== PTPRD – Receptor-type tyrosine-protein phosphatase delta in Homo sapiens ==

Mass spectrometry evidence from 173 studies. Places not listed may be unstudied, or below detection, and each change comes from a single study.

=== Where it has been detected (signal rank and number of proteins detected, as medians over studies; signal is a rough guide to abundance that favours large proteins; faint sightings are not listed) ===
  prefrontal cortex  #500 of 8500 (1 study)
  induced hepatocytes  #450 of 5900 (1 study)
  inner limiting membrane  #270 of 670 (1 study)
  cerebrospinal fluid  #300 of 780 (27 studies, middle half 260 to 370)
  BE(2)-C cells  #930 of 7400 (1 study)
  motor cortex  #650 of 3000 (1 study)
  white matter  #850 of 3600 (3 studies, 550 to 930)
  substantia nigra  #1100 of 5000 (2 studies)
  bile  #720 of 2000 (2 studies, 620 to 820)
  cerebral cortex  #1300 of 5500 (5 studies, 820 to 2100)
  iPSC-derived cortical neurons  #1200 of 4600 (1 study)
  choroid plexus organoids  #1400 of 6300 (1 study)
  embryoid bodies  #1300 of 4700 (1 study)
  iPSC-derived neural cells  #1700 of 8300 (1 study)
  epiretinal membrane  #660 of 1200 (1 study)
  entorhinal cortex  #1400 of 4800 (1 study)
  hCMEC/D3 cells  #1200 of 3200 (1 study)
  kidney tubules  #1500 of 5000 (1 study)
  perirhinal cortex  #1500 of 4900 (1 study)
  kidney tubulointerstitium  #1800 of 6800 (1 study)
  CA1 region of hippocampus  #1600 of 5300 (1 study)
  brain  #1500 of 4500 (4 studies, 990 to 3200)
  occipital cortex  #1400 of 3800 (1 study)
  temporal cortex  #1600 of 4800 (2 studies, 1400 to 1700)
  frontal cortex  #1400 of 3900 (4 studies, 1100 to 1600)
  hippocampus  #1600 of 4200 (3 studies, 900 to 1600)
  urine  #1100 of 2100 (4 studies, 800 to 1300)
  medulloblastoma tumor  #2300 of 8300 (1 study)
  temporal lobe  #1600 of 3800 (1 study)
  cerebellum  #1600 of 3700 (5 studies, 760 to 2100)
  hippocampal graft (Homo sapiens with Mus musculus)  #2400 of 7600 (1 study)
  GSC456 glioblastoma stem cells  #2300 of 7000 (1 study)
  iPSC-derived cardioids  #1800 of 4600 (1 study)
  thoracic aorta  #2200 of 6800 (1 study)
  cortical organoids  #2100 of 4900 (3 studies, 1200 to 3100)
  retinal pigment epithelium  #2500 of 7100 (1 study)
  olfactory bulb  #1700 of 3000 (2 studies, 1300 to 2100)
  parietal cortex  #1900 of 3700 (1 study)
  sensorimotor cortex  #1800 of 3200 (1 study)
  brainstem  #2000 of 4000 (1 study)
  induced neurons  #2900 of 7600 (3 studies, 2700 to 3900)
  intestinal organoid monolayers (Homo sapiens with microbial community)  #2700 of 6300 (1 study)
  kidney  #2700 of 6400 (1 study)
  middle temporal gyrus  #1900 of 3200 (1 study)
  keratinocytes  #2400 of 4900 (1 study)
  T-ALL cells  #3000 of 7500 (1 study)
  EGI-1 cells  #2700 of 5800 (1 study)
  pheochromocytoma cells  #2200 of 3600 (1 study)
  medulla oblongata  #2000 of 2900 (1 study)
  iPSC-derived cardiomyocytes  #3000 of 6100 (4 studies, 1500 to 4200)
  medulloblastoma  #3300 of 7700 (2 studies, 2300 to 4400)
  cardiac organoids  #3100 of 6600 (1 study)
  Flp-In T-REx 293 cells  #3500 of 8300 (1 study)
  HEK293 cells  #3800 of 8700 (3 studies, 3100 to 6000)
  kidney cortex  #3200 of 6200 (1 study)
  induced pluripotent stem cells  #3600 of 7800 (7 studies, 310 to 6200)
  lentoid bodies  #3900 of 8700 (1 study)
  kidney organoids  #2800 of 4200 (1 study)
  skeletal muscle  #3100 of 5100 (1 study)
  iPSC-derived neurons  #3600 of 6900 (3 studies, 3400 to 4200)
  proximal tubular epithelial cells  #3500 of 6400 (1 study)
  cerebral organoids  #3600 of 6800 (5 studies, 1300 to 4500)
  breast tumor  #3000 of 4600 (1 study)
  intestinal organoid monolayers  #3600 of 6300 (1 study)
  HT-29 cells  #4400 of 9400 (2 studies, 4000 to 4800)
  high-grade glioma  #3100 of 4600 (1 study)
  synovial membrane  #4000 of 7000 (1 study)
  iPSC-derived dopaminergic neurons  #4600 of 8800 (1 study)
  kidney tubular epithelial cells  #4700 of 9200 (1 study)
  iPSC-derived cardiac cells  #4100 of 6800 (1 study)
  liver  #3900 of 6100 (3 studies, 3500 to 4500)
  blood outgrowth endothelial cells  #4600 of 8300 (1 study)
  glioblastoma  #4100 of 6400 (3 studies, 1500 to 5600)
  cholangiocytes  #4500 of 7500 (1 study)
  articular chondrocytes  #4400 of 7200 (1 study)
  HEK293T cells  #5100 of 9600 (3 studies, 3900 to 6000)
  HUVEC  #4900 of 8900 (2 studies, 4400 to 5300)
  Flp-In 293 cells  #4800 of 7700 (1 study)
  iPSC-derived retinal pigment epithelium  #4800 of 7600 (1 study)
  HAP1 cells  #4800 of 7600 (3 studies, 4600 to 5000)
  head and neck squamous cell carcinoma tumor  #5400 of 9200 (1 study)
  lung endothelial cells  #5300 of 8500 (1 study)
  iPSC-derived neuronal cells  #5200 of 7600 (1 study)
  A-498 cells  #5200 of 7400 (1 study)
  iPSC-derived astrocytes (Homo sapiens with JC polyomavirus)  #5300 of 7600 (1 study)
  aortic endothelial cells  #5700 of 8600 (1 study)
  kidney endothelial cells  #5700 of 8500 (1 study)
  cardiac endothelial cells  #5800 of 8400 (1 study)

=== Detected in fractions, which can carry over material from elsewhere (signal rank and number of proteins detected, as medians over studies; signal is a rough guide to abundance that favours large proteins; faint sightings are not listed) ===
  angular gyrus, sarkosyl-insoluble fraction  #310 of 7500 (1 study)
  cerebrospinal fluid, depleted of abundant proteins  #220 of 1400 (2 studies, 150 to 290)
  iPSC-derived cardiomyocytes, culture medium  #250 of 1500 (1 study)
  brain white matter, myelin  #430 of 4600 (1 study)
  T128 cells, cell surface  #410 of 2800 (1 study)
  cerebral cortex, synaptoneurosomes  #580 of 5400 (1 study)
  cerebrospinal fluid, bead-enriched fraction  #250 of 880 (1 study)
  myoblasts, membranes  #510 of 3000 (1 study)
  REH cells, cell surface  #450 of 2300 (1 study)
  cerebral organoids, extracellular vesicles  #340 of 1300 (1 study)
  KOPN-8 cells, cell surface  #480 of 2100 (1 study)
  MRC-5 cells, membranes  #660 of 2800 (1 study)
  white matter, extracellular vesicles  #740 of 3500 (1 study)
  spinal cord, synaptoneurosomes  #980 of 5500 (1 study)
  rhabdomyosarcoma cells, membranes  #770 of 3300 (1 study)
  fetal cortex cerebroids, insoluble extracellular matrix fraction  #680 of 2500 (1 study)
  angular gyrus, Sarkosyl-soluble fraction  #980 of 4000 (1 study)
  LS1034 cells, culture medium  #1400 of 5700 (1 study)

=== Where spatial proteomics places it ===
  plasma membrane  iNeurons

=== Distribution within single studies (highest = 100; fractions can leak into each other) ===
  REH cells cell surface 100, KOPN-8 cells cell surface 71, RS4;11 cells cell surface 4
  RPMI-8402 cells 100, MOLT-4 cells 43, 697 cells 32, COG-LL-332h cells 28, down to COG-LL-394h cells 4

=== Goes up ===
  adrenocortical tumour vs normal adrenal tissue — adrenal gland tissue from children — 1.5× (n=32)
  microsatellite stable colorectal cancer vs healthy colon — newly synthesized secreted proteins in culture medium of patient-derived colon organoids — 11× (n=3)
  cortical organoids (IDMA medium) vs undifferentiated iPSCs — 10-week cortical organoids differentiated from human induced pluripotent stem cells vs human induced pluripotent stem cells (UCLiOO017-A-1 line) — 4× (n=3)
  cortical organoids (BrainPhys medium) vs undifferentiated iPSCs — 10-week cortical organoids differentiated from human induced pluripotent stem cells vs human induced pluripotent stem cells (UCLiOO017-A-1 line) — 4.8× (n=3)
  14 days of differentiation (PBS) vs undifferentiated — human neural stem cells differentiated in culture for 14 days vs human neural stem cells in culture — 3× (n=3)
  3D bioreactor vs 2D plate culture, supermeres — conditioned medium of human DiFi colorectal cancer cells — 7.1× (n=3)
  embryoid body differentiation vs undifferentiated stem cells — embryoid bodies differentiated from human H9 embryonic stem cells vs human H9 embryonic stem cells — 1.4× (n=3)
  gefitinib-resistant HCC827/GR vs parental HCC827 — human HCC827 lung adenocarcinoma cells — quantified only in GR resistant (n=3)
  Ngn2-induced neurons (18 days) vs hiPSCs — human hiPSC-derived Ngn2-induced neurons vs human hiPSCs — 38× (n=2)
  day 10 vs day 0 of neuronal differentiation — H9 human embryonic stem cells differentiating into induced neurons by NGN2 induction — 1.9× (n=2)
  day 12 vs day 0 of neuronal differentiation — H9 human embryonic stem cells differentiating into induced neurons by NGN2 induction — 2.1× (n=2)
  day 7 of neuronal induction vs undifferentiated iPSCs — human iPSC-derived cells carrying doxycycline-inducible NGN2, cultured feeder-free — 2.6× (n=3)
  day 14 of neuronal induction vs undifferentiated iPSCs — human iPSC-derived cells carrying doxycycline-inducible NGN2, cultured feeder-free — 3.5× (n=3)
  day 60 vs day 5 of maturation, wild type — human iPSC-derived cardiomyocytes — 4.2× (n=3)
  day 3 of neuronal differentiation vs undifferentiated iPSCs — human KOLF2.1J iPSCs differentiated into neurons in culture — 2.2× (n=5)
  day 7 of neuronal differentiation vs undifferentiated iPSCs — human KOLF2.1J iPSCs differentiated into neurons in culture — 8× (n=5)
  day 10 of neuronal differentiation vs undifferentiated iPSCs — human KOLF2.1J iPSCs differentiated into neurons in culture — 9.1× (n=5)
  day 14 of neuronal differentiation vs undifferentiated iPSCs — human KOLF2.1J iPSCs differentiated into neurons in culture — 8.7× (n=5); this study has 2 more such comparisons
  day 3 vs day 0 of doxycycline-induced NGN3 differentiation — human NGN3-inducible iPSC-derived neurons (NGN3m line) differentiated in culture — 1.7× (n=3)
  day 5 vs day 0 of doxycycline-induced NGN3 differentiation — human NGN3-inducible iPSC-derived neurons (NGN3m line) differentiated in culture — 9.8× (n=3)
  day 5 vs day 3 of doxycycline-induced NGN3 differentiation — human NGN3-inducible iPSC-derived neurons (NGN3m line) differentiated in culture — 5.2× (n=3)
  day 11 of differentiation vs day 0 iPSCs — human Ff-I01 iPSCs differentiated into hepatocyte-like cells in 2D culture — 2.4× (n=3)
  day 13 of differentiation vs day 0 iPSCs — human Ff-I01 iPSCs differentiated into hepatocyte-like cells in 2D culture — 2.6× (n=3)
  long-term estrogen-deprived (LTED) cells in their own estrogen-free medium vs parental cells in normal medium — human MCF7 breast cancer cells — 3× (n=3)
  palbociclib (7 days) vs DMSO, in serum-containing medium — human MDA-MB-231 breast cancer cells — 1.5× (n=2)
  5 uM brequinar (24 h) vs DMSO — human PaTu-8988T pancreatic cancer cells — 1.3× (n=3)
  day 90 vs day 60 — intact dorsal forebrain-enriched telencephalic organoids grown from human H9 embryonic stem cells — 1.4× (n=3)

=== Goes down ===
  about 26 weeks vs about 20 weeks of gestation — albumin-depleted amniotic fluid from pregnant women — 1.3× (n=7)
  about 31-33 weeks vs about 20 weeks of gestation — albumin-depleted amniotic fluid from pregnant women — 1.4× (n=7)
  0.1% blood spike-in vs no blood — cerebrospinal fluid from human donors — 2.2× (n=4)
  1% blood spike-in vs no blood — cerebrospinal fluid from human donors — 8.5× (n=4)
  subarachnoid hemorrhage vs control — cerebrospinal fluid from human patients — 1.5× (n=4)
  COX6B1 knockout vs wild type — human HEK293 cells — 1.5× (n=3)
  SDHA knockout vs control — human HEK293 cells — 1.5× (n=3)
  MERS-CoV infection (24 h) vs mock — human Huh7 hepatoma cells — 1.4× (n=3)
  HSV-1 (MOI 0.1, 5 days) vs mock infection — human iPSC-derived (KOLF2.1J) neurons differentiated for 21 days — 2× (n=3)
  HSV-1 (MOI 1, 5 days) vs mock infection — human iPSC-derived (KOLF2.1J) neurons differentiated for 21 days — 2.4× (n=3)
  erdafitinib-resistant vs parental — human JMSU1 bladder cancer cells — 2.7× (n=3)
  12 h after enzymatic dissociation vs undissociated monolayer — human induced pluripotent stem cell-derived retinal pigment epithelium monolayers — 1.5× (n=3)
  48 h after enzymatic dissociation vs undissociated monolayer — human induced pluripotent stem cell-derived retinal pigment epithelium monolayers — 1.7× (n=3)
  TBXT-inhibiting DARPin D4 vs control DARPin E3_5, both with non-targeting sgRNA — human UM-Chor1 chordoma cells expressing Cas9 — quantified only in control (n=3)
  reconditioning with whole blood vs decellularized — tissue-engineered human veins — 1.8× (n=15)

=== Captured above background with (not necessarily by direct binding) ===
  endocytosed biotinylated capture vs control capture, hypoxia — streptavidin pull-downs from patient-derived glioblastoma culture U3017MG — quantified only in Endocytosed hypoxia (n=3)

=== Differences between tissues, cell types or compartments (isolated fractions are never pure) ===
  density fraction 8 vs fraction 1 — extracellular vesicles isolated by density gradient from postmortem brain tissue of individuals with Alzheimer's disease — 2.4× lower (n=5)
  isolated cerebral vessels vs bulk cortical tissue — cortical brain tissue of healthy adult humans — 8× lower (n=4)
  supermeres vs extracellular vesicle pellet, 3D culture — conditioned medium of human DiFi colorectal cancer cells — 14× higher (n=3)
  non-vesicular fraction vs small EVs — conditioned medium of human DiFi colorectal cancer cells grown in a 3D hollow-fiber bioreactor — quantified only in Small EVs (n=4)
  neurites vs somata, wild-type ZNF804A — Homo sapiens iPSC-derived cortical neurons — 3.1× higher (n=5)
  white matter vs cortex in control brain — laser-microdissected formalin-fixed post-mortem human brain tissue — 2.2× higher (n=3)